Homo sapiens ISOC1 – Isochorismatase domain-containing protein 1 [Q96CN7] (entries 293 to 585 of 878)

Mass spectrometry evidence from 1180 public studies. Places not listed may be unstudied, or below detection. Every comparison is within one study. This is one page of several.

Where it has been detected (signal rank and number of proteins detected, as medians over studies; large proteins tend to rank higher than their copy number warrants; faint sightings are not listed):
- MKN cells: rank 1100 of 2200 (1 study)
- iPSC-derived endothelial cells: rank 1900 of 6700 (1 study)
- CD34+ hematopoietic stem/progenitor cells: rank 2000 of 7000 (1 study)
- cerebral cortex: rank 1700 of 5500 (5 studies, 1600 to 2900)
- pericytes (Homo sapiens with Human immunodeficiency virus 1 with Severe acute respiratory syndrome coronavirus 2): rank 1900 of 6500 (1 study)
- CD8+ T cells: rank 1200 of 2500 (2 studies, 1100 to 1300)
- skeletal muscle: rank 1200 of 2400 (13 studies, middle half 980 to 1300)
- lung: rank 1700 of 5300 (6 studies, 1600 to 2000)
- SK-MEL-147 cells: rank 2100 of 8000 (1 study)
- kidney organoids: rank 1500 of 3800 (2 studies, 1400 to 1600)
- blood neutrophils: rank 1500 of 4100 (5 studies, 900 to 2400)
- adipose tissue mast cells: rank 1300 of 3000 (1 study)
- SKM-1 cells: rank 1900 of 6000 (1 study)
- SUP-T1 cells: rank 1200 of 2700 (2 studies, 1000 to 1400)
- DLD-1 cells: rank 1500 of 3800 (9 studies, middle half 1400 to 1700)
- bronchoalveolar lavage fluid: rank 1400 of 3200 (2 studies, 1100 to 1600)
- stratum corneum: rank 1400 of 3500 (1 study)
- conventional CD4+ T cells: rank 1300 of 3000 (1 study)
- UM-UC-3 cells: rank 1500 of 4100 (2 studies, 1100 to 2000)
- colon: rank 1600 of 4400 (7 studies, 990 to 2300)
- tumor interstitial fluid: rank 1100 of 2200 (1 study)
- Hs 578T cells: rank 1800 of 5500 (1 study)
- sperm: rank 1500 of 4000 (7 studies, 910 to 2500)
- BT-20 cells: rank 1900 of 6000 (2 studies, 1400 to 2300)
- GAMG cells: rank 2000 of 7000 (2 studies, 1800 to 2300)
- trophoblast stem cells: rank 1700 of 5200 (2 studies, 1100 to 2400)
- PNT1A cells: rank 1800 of 5300 (1 study)
- OVCAR-3 cells: rank 2300 of 8700 (2 studies, 1500 to 3000)
- bone marrow plasma cells: rank 1700 of 4900 (2 studies, 1400 to 2100)
- naive T cells: rank 1800 of 5400 (1 study)
- PSN1 cells: rank 2300 of 8900 (1 study)
- induced pluripotent stem cells: rank 2100 of 7300 (17 studies, middle half 1300 to 2200)
- pericytes (Homo sapiens with Severe acute respiratory syndrome coronavirus 2): rank 2000 of 6500 (1 study)
- umbilical vein endothelial cells: rank 1800 of 5600 (4 studies, 1500 to 2800)
- stem cell-derived islets: rank 1700 of 4700 (1 study)
- colon organoids: rank 1400 of 3300 (3 studies, 1000 to 2000)
- peripheral blood mononuclear cells: rank 1900 of 5900 (5 studies, 1100 to 2300)
- MCF7-TR cells: rank 1400 of 3100 (1 study)
- colorectal cancer organoids: rank 1700 of 4600 (4 studies, 690 to 2100)
- synovial membrane: rank 2100 of 7000 (1 study)
- AML blasts: rank 1900 of 5800 (2 studies, 1100 to 2600)
- Expi293F cells: rank 1400 of 3400 (1 study)
- HFF-1 cells: rank 2000 of 6500 (2 studies, 1600 to 2400)
- SK-OV-3 cells: rank 1700 of 4900 (2 studies, 1500 to 1900)
- skeletal muscle fibers: rank 1200 of 2300 (2 studies)
- skull: rank 1600 of 4200 (2 studies, 1300 to 1900)
- SD-1 cells: rank 1900 of 5700 (1 study)
- LM2 cells: rank 2200 of 7400 (1 study)
- C1R cells: rank 1200 of 2200 (1 study)
- middle temporal gyrus: rank 1400 of 3200 (1 study)
- urothelial tumor cells: rank 1500 of 3700 (1 study)
- HCC1937 cells: rank 1600 of 4100 (1 study)
- SK-MEL-28 cells: rank 2100 of 7000 (2 studies, 1700 to 2500)
- MOLT-4 cells: rank 1900 of 5600 (2 studies, 1500 to 2300)
- SW48 cells: rank 1500 of 3400 (1 study)
- Patu-T cells: rank 1300 of 2800 (1 study)
- KARPAS-45 cells: rank 1500 of 3400 (1 study)
- occipital artery: rank 1600 of 4200 (1 study)
- cholangiocytes: rank 2200 of 7500 (1 study)
- A549 cells (Homo sapiens with Severe acute respiratory syndrome coronavirus 2): rank 1700 of 4500 (3 studies, 1500 to 4000)
- T24 cells: rank 1700 of 4400 (4 studies, 1400 to 2300)
- VL-17A cells: rank 2000 of 6100 (1 study)
- OVSAHO cells: rank 1800 of 5000 (1 study)
- HBEC3-KT cells: rank 1700 of 4600 (1 study)
- NCI-H292 cells: rank 1200 of 2000 (1 study)
- MDA-MB-415 cells: rank 1600 of 4000 (1 study)
- MDA-MB-468 cells: rank 1900 of 5600 (5 studies, 1800 to 2700)
- liver endothelial cells: rank 2400 of 8400 (1 study)
- urothelial tumoroids: rank 1600 of 3800 (1 study)
- UMRC-2 cells: rank 1300 of 2400 (1 study)
- regulatory T cells: rank 1400 of 3100 (1 study)
- peripheral blood leukocytes: rank 1700 of 4100 (1 study)
- brain: rank 1800 of 4700 (5 studies, 790 to 2300)
- Huh7 cells (Homo sapiens with MERS coronavirus): rank 2200 of 6900 (1 study)
- hematopoietic stem cells: rank 1500 of 3500 (1 study)
- pancreatic neuroendocrine neoplasm: rank 2200 of 7000 (1 study)
- HPB-ALL cells: rank 1500 of 3200 (1 study)
- JHOC-5 cells: rank 2200 of 6900 (2 studies, 1400 to 2900)
- ChiPS4 cells: rank 1600 of 3900 (1 study)
- CD8+ T cell clones: rank 1400 of 2800 (1 study)
- iPSC-derived cardioids: rank 1800 of 4600 (1 study)
- HFFF-TERT fibroblasts (Homo sapiens with human cytomegalovirus): rank 2000 of 5800 (1 study)
- T2 cells: rank 1800 of 4700 (1 study)
- UT-7 cells: rank 2000 of 5900 (1 study)
- LNCaP-abl cells: rank 1200 of 1900 (1 study)
- pancreatic cancer cells: rank 2200 of 7000 (2 studies, 1500 to 3000)
- HGEK-16 gingival keratinocytes (Homo sapiens with Aggregatibacter aphrophilus): rank 1500 of 3300 (1 study)
- HCT-15 cells: rank 2100 of 5900 (2 studies, 1900 to 2300)
- vertebra: rank 2000 of 5700 (1 study)
- premotor cortex: rank 1600 of 3700 (1 study)
- SU.86.86 cells: rank 2400 of 7900 (1 study)
- cortical organoids: rank 1900 of 4900 (4 studies, 1400 to 2700)
- SK-BR-3 cells: rank 2000 of 5600 (3 studies, 1000 to 3300)
- HaCaT cells: rank 2300 of 7100 (4 studies, 1700 to 2600)
- HGEK-16 gingival keratinocytes (Homo sapiens with Aggregatibacter actinomycetemcomitans): rank 1600 of 3300 (1 study)
- Ramos cells: rank 2000 of 5500 (4 studies, 1200 to 2800)
- ES-2 cells: rank 1900 of 4800 (1 study)
- pancreatic tumor: rank 2500 of 8200 (2 studies, 2300 to 2700)
- colon mucosa: rank 1700 of 3700 (4 studies, 1300 to 1700)
- iPS cells: rank 2300 of 7100 (2 studies, 1900 to 2800)
- iris: rank 1500 of 2800 (1 study)
- dermis: rank 1400 of 2500 (2 studies, 1300 to 1500)
- HEL92.1.7 cells: rank 2100 of 5800 (1 study)
- OV231 cells: rank 2400 of 7200 (1 study)
- cartilage chondrocytes: rank 1600 of 3100 (1 study)
- prostate: rank 1400 of 2500 (3 studies, 870 to 2000)
- OMM2.5 cells: rank 1600 of 3400 (1 study)
- cortical neurons: rank 1300 of 2200 (1 study)
- uterine fluid: rank 1400 of 2400 (1 study)
- dermal microvascular endothelial cells: rank 2300 of 6700 (2 studies, 1800 to 2800)
- MIA PaCa-2 cells: rank 2000 of 5200 (9 studies, middle half 1600 to 3200)
- placenta barrier model: rank 2400 of 7000 (1 study)
- thrombus: rank 1200 of 1800 (2 studies, 780 to 1600)
- frontal cortex: rank 1800 of 3900 (4 studies, 1200 to 2100)
- trigeminal ganglion: rank 1400 of 2300 (1 study)
- intermediate monocytes: rank 1800 of 4100 (1 study)
- 1321N1 cells: rank 3000 of 11000 (1 study)
- OECM-1 cells: rank 2300 of 6700 (1 study)
- low-grade serous ovarian cancer cells: rank 1700 of 3400 (1 study)
- HGEK-16 gingival keratinocytes: rank 1600 of 3100 (1 study)
- hippocampus: rank 1800 of 4100 (2 studies, 1500 to 2200)
- mesangial cells: rank 2400 of 6800 (1 study)
- iPSC-derived microglia: rank 2300 of 6700 (2 studies, 2300 to 2400)
- aortic valve: rank 1800 of 3800 (1 study)
- gingival crevicular fluid (Homo sapiens with microbial community): rank 1400 of 2500 (1 study)
- CCRF-CEM cells: rank 1700 of 3600 (1 study)
- SUIT-2.028 cells: rank 1200 of 1700 (1 study)
- bladder cancer cell lines: rank 2000 of 4900 (1 study)
- ovarian clear cell carcinoma cells: rank 2300 of 6100 (1 study)
- A549 cells (Homo sapiens with Influenza B virus): rank 2100 of 5300 (1 study)
- pancreatic stroma: rank 2100 of 5300 (1 study)
- Capan-2 cells: rank 1700 of 3600 (2 studies, 1500 to 2000)
- A549 cells (Homo sapiens with Influenza A virus): rank 2400 of 7100 (4 studies, 1900 to 5800)
- meningioma: rank 1300 of 2100 (1 study)
- ascending colon: rank 1400 of 2300 (1 study)
- esophageal epithelium: rank 1500 of 2500 (1 study)
- sensorimotor cortex: rank 1700 of 3200 (1 study)
- A549-hACE2 cells: rank 2400 of 6700 (1 study)
- dermal fibroblasts: rank 2500 of 7500 (2 studies, 1300 to 3800)
- SUM159PT cells: rank 2200 of 5600 (4 studies, 1100 to 3300)
- keratinocytes: rank 1800 of 4000 (5 studies, 820 to 2600)
- T-ALL cells: rank 2500 of 7500 (1 study)
- HLE-B3 cells: rank 2000 of 4600 (1 study)
- A375R cells: rank 2200 of 5600 (1 study)
- ML-2 cells: rank 2200 of 5800 (1 study)
- U1 cells (Homo sapiens with Human immunodeficiency virus 1): rank 2400 of 6400 (1 study)
- CD4+CCR6+ T cells: rank 2100 of 5000 (1 study)
- osteosarcoma cells: rank 2500 of 7100 (1 study)
- giant cell tumor of bone cells: rank 2500 of 7000 (1 study)
- cervical squamous cell carcinoma cells: rank 2400 of 6300 (1 study)
- monocyte-derived macrophages: rank 2200 of 5700 (7 studies, 950 to 2900)
- A375 cells: rank 2300 of 6000 (13 studies, middle half 2000 to 3400)
- SaOS-2 cells: rank 2200 of 5400 (2 studies, 1800 to 2600)
- SKOV3-IP1 cells: rank 2400 of 6300 (1 study)
- NCI-H23 cells: rank 2300 of 6100 (2 studies, 1900 to 2700)
- AML cells: rank 2300 of 5800 (4 studies, 1000 to 3200)
- RD cells: rank 2600 of 7700 (2 studies, 2000 to 3300)
- H9 embryonic stem cells: rank 2000 of 4600 (1 study)
- CHP-212 cells: rank 1300 of 1900 (1 study)
- prostate cancer cells: rank 2700 of 8400 (2 studies, 1100 to 4300)
- RS4;11 cells: rank 2300 of 5800 (1 study)
- A549-hACE2 cells (Homo sapiens with Severe acute respiratory syndrome coronavirus 2): rank 2500 of 6700 (1 study)
- stem cell-derived cerebral organoids: rank 2200 of 5600 (1 study)
- BT-549 cells: rank 2500 of 7000 (3 studies, 1600 to 4000)
- bile duct: rank 2100 of 4600 (1 study)
- SET-2 cells: rank 2300 of 5900 (1 study)
- A549 cells: rank 2400 of 6500 (22 studies, middle half 1600 to 2800)
- lung tumor: rank 2100 of 4700 (5 studies, 1500 to 3200)
- THP-1 macrophages: rank 2100 of 4900 (7 studies, 1200 to 2700)
- peripheral blood leukemia cells: rank 2300 of 5600 (3 studies, 2100 to 3000)
- skin mast cells: rank 1600 of 2900 (1 study)
- A549-ACE2 cells (Homo sapiens with Severe acute respiratory syndrome coronavirus 2): rank 2300 of 5700 (3 studies, 1700 to 3100)
- SW1990 cells: rank 2600 of 7000 (1 study)
- MDA-MB-231 cells: rank 2200 of 5100 (21 studies, middle half 2000 to 2800)
- telencephalic organoids: rank 2300 of 5900 (1 study)
- Panc 10.05 cells: rank 2300 of 5500 (1 study)
- iPSC-derived podocytes: rank 1800 of 3400 (1 study)
- KM12 cells: rank 2300 of 5500 (2 studies, 1800 to 2800)
- P12-ICHIKAWA cells: rank 1800 of 3300 (1 study)
- gingival fibroblasts (Homo sapiens with Human alphaherpesvirus 1): rank 2200 of 5200 (1 study)
- SUIT-2 cells: rank 1400 of 2100 (1 study)
- OVCAR-8 cells: rank 2400 of 6300 (2 studies, 2300 to 2600)
- OE33 cells: rank 2100 of 4600 (2 studies, 1800 to 2300)
- SU-DIPGXIII cells: rank 1600 of 2600 (1 study)
- LX-2 cells: rank 2600 of 7300 (2 studies, 2600 to 2700)
- infrarenal aorta: rank 1500 of 2300 (1 study)
- LM3 cells: rank 2300 of 5300 (1 study)
- SGBS preadipocytes: rank 1600 of 2600 (1 study)
- metastatic tumor: rank 1400 of 2100 (1 study)
- SiHa cells (Homo sapiens with Human papillomavirus type 16): rank 2000 of 3900 (1 study)
- sputum: rank 1600 of 2600 (1 study)
- LN-229 cells: rank 1700 of 2900 (1 study)
- adrenal medulla: rank 1500 of 2400 (1 study)
- pancreatic tumor epithelium: rank 1800 of 3200 (1 study)
- HGEK-16 gingival keratinocytes (Homo sapiens with Aggregatibacter aphrophilus with Aggregatibacter actinomycetemcomitans): rank 1800 of 3300 (1 study)
- coronary artery endothelial cells: rank 2200 of 4800 (2 studies, 2100 to 2300)
- LOUCY cells: rank 1900 of 3600 (1 study)
- MV4-11 cells: rank 2500 of 6300 (6 studies, 1500 to 3500)
- skin-derived mast cells: rank 2000 of 4100 (1 study)
- frontal lobe: rank 1700 of 3000 (1 study)
- iPSC-derived astrocytes (Homo sapiens with JC polyomavirus): rank 2800 of 7600 (1 study)
- high-grade glioma: rank 2100 of 4600 (1 study)
- differentiated neurons: rank 1800 of 3200 (1 study)
- iPSC-derived neural cells: rank 2900 of 8300 (1 study)
- RKO cells: rank 2600 of 6500 (6 studies, 1500 to 4900)
- trophectoderm-like cells: rank 3000 of 8600 (1 study)
- HL-60 cells: rank 2300 of 5400 (5 studies, 750 to 3500)
- MOLM-13 cells: rank 2400 of 5800 (3 studies, 1500 to 3200)
- embryoid bodies: rank 2700 of 7200 (1 study)
- Ewing sarcoma xenograft tumors (Homo sapiens with Mus musculus): rank 2400 of 5600 (1 study)
- anterior lens capsule: rank 2400 of 5500 (1 study)
- LGG275 astrocytoma cells: rank 2300 of 5300 (1 study)
- neutrophils: rank 1800 of 3200 (3 studies, 1500 to 1900)
- HPNE cells: rank 2300 of 4900 (1 study)
- RC-K8 cells: rank 2900 of 7800 (1 study)
- nasal epithelium ALI culture: rank 2100 of 4300 (1 study)
- nasal epithelium ALI culture (Homo sapiens with Severe acute respiratory syndrome coronavirus 2): rank 2100 of 4300 (1 study)
- femoral artery: rank 2000 of 3600 (1 study)
- HaCaT cells (Homo sapiens with Human alphaherpesvirus 1): rank 2500 of 5800 (1 study)
- Caki-1 cells: rank 1700 of 2800 (2 studies, 1300 to 2100)
- THP-1 cells: rank 2400 of 5500 (14 studies, middle half 1800 to 2800)
- A549-ACE2 cells: rank 2500 of 5700 (3 studies, 1600 to 2600)
- KGN cells: rank 2100 of 4100 (3 studies, 1900 to 3300)
- PeTa cells: rank 2000 of 3700 (1 study)
- HK-2 cells: rank 2200 of 4600 (2 studies, 2000 to 2500)
- Caki-2 cells: rank 1900 of 3300 (1 study)
- GP2d cells: rank 2600 of 6200 (1 study)
- NCI-H1975 cells: rank 2900 of 7900 (1 study)
- OCI-AML2 cells: rank 2400 of 5200 (2 studies, 1900 to 2800)
- brainstem organoids: rank 1800 of 3000 (1 study)
- MelJuSo cells: rank 2400 of 5000 (2 studies, 2200 to 2500)
- CD34+ bone marrow cells: rank 2100 of 4100 (1 study)
- fibroblasts (Homo sapiens with human cytomegalovirus): rank 2700 of 6600 (1 study)
- U251 cells: rank 2700 of 6600 (2 studies, 2200 to 3200)
- 3D bone model: rank 1900 of 3300 (1 study)
- monocytes: rank 1800 of 3000 (1 study)
- CD4+ T cells: rank 3000 of 7700 (2 studies, 2100 to 3800)
- pluripotent stem cells: rank 2500 of 5600 (1 study)
- iPSC-derived cardiac cells: rank 2800 of 6800 (1 study)
- U-87 MG cells: rank 2400 of 5200 (4 studies, 1700 to 3000)
- ileum: rank 2000 of 3500 (1 study)
- SIG-M5 cells: rank 2600 of 5800 (1 study)
- dorsolateral prefrontal cortex: rank 1800 of 2800 (1 study)
- KG-1a cells: rank 2700 of 6000 (1 study)
- meninges: rank 1800 of 2800 (2 studies, 1500 to 2100)
- tumor pericytes: rank 2600 of 5600 (1 study)
- brain microvascular endothelial cells: rank 2500 of 5100 (4 studies, 1300 to 2700)
- patient-derived glioblastoma cells: rank 2200 of 4100 (1 study)
- DKFZ-BT66 cells: rank 2600 of 5700 (1 study)
- OCI-AML3 cells: rank 2300 of 4500 (2 studies, 1400 to 3200)
- thyroid gland: rank 2200 of 4100 (2 studies, 2200 to 2300)
- brown adipocytes: rank 1900 of 3100 (1 study)
- HSB-2 cells: rank 2000 of 3300 (1 study)
- BJ fibroblasts: rank 1700 of 2500 (1 study)
- N/TERT keratinocytes: rank 2400 of 4700 (1 study)
- pancreatic stellate cells: rank 2300 of 4200 (1 study)
- HT-1080 cells: rank 2400 of 4600 (4 studies, 1700 to 2900)
- HPAF-II cells: rank 2500 of 4900 (1 study)
- urothelial cells: rank 3000 of 7500 (1 study)
- AMO-1 cells: rank 2600 of 5300 (1 study)
- ME-1 cells: rank 2700 of 5800 (1 study)
- THP-1 cells (Homo sapiens with Semliki Forest virus): rank 2500 of 4900 (1 study)
- OE19 cells: rank 2000 of 3200 (1 study)
- circulating osteoprogenitor cells: rank 1900 of 2900 (1 study)
- PLB-985 cells: rank 2700 of 5900 (1 study)
- OKF6/TERT1 cells: rank 2300 of 4100 (1 study)
- bone marrow mesenchymal stem cells: rank 3000 of 7100 (1 study)
- urothelial cells (Homo sapiens with BK polyomavirus): rank 3100 of 7500 (1 study)
- hippocampal graft (Homo sapiens with Mus musculus): rank 3100 of 7600 (1 study)
- cytotrophoblast progenitor cells: rank 1900 of 2900 (1 study)
- WM239A cells: rank 3000 of 7200 (1 study)
- glioblastoma stem cells: rank 2100 of 3400 (1 study)
- pleura: rank 2700 of 5500 (1 study)
- MDA-MB-231-LM2 cells: rank 2700 of 5600 (1 study)
- neuroepithelial stem cells: rank 2100 of 3200 (1 study)
- Burkitt lymphoma tumor: rank 2500 of 4900 (1 study)
- MOLT-16 cells: rank 2100 of 3400 (1 study)
- liver sinusoidal endothelial cells: rank 3000 of 6800 (1 study)
- RCC4 cells: rank 2900 of 6300 (1 study)
- PL-21 cells: rank 2800 of 5700 (1 study)
- nasal mucosa: rank 2300 of 4000 (1 study)
- diffuse intrinsic pontine glioma cells: rank 2100 of 3300 (1 study)
- WaGa cells (Homo sapiens with Merkel cell polyomavirus): rank 2400 of 4200 (1 study)
- coronary artery smooth muscle cells: rank 2200 of 3600 (2 studies, 2100 to 2400)
- gastric cancer cell lines: rank 3200 of 7500 (1 study)
- GSC456 glioblastoma stem cells: rank 3100 of 7000 (1 study)
- proximal tubular epithelial cells: rank 3000 of 6400 (1 study)
- HMC3 cells: rank 3400 of 8100 (2 studies, 1900 to 4800)
- low-density neutrophils: rank 2100 of 3200 (1 study)
- A549-ACE2 cells (Homo sapiens with Severe acute respiratory syndrome-related coronavirus): rank 2800 of 5700 (1 study)
- dental pulp stem cells: rank 2500 of 4400 (1 study)
- ERα-CALUX cells: rank 2600 of 4700 (1 study)
- AC16 cells (Homo sapiens with Severe acute respiratory syndrome coronavirus 2): rank 2500 of 4400 (1 study)